## PSM8, Proteasome subunit beta, Homo sapiens

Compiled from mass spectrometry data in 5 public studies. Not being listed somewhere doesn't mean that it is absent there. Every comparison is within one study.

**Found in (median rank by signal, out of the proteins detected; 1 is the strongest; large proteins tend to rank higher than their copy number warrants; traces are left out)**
SCC61 cells: #600 of 3300 (1 study)
blood platelets: #1400 of 4100 (1 study)
SQ20B cells: #1400 of 3200 (1 study)
craniopharyngioma: #1900 of 5300 (1 study)
coronary artery smooth muscle cells: #2000 of 4000 (1 study)
T24 cells: #3000 of 5700 (1 study)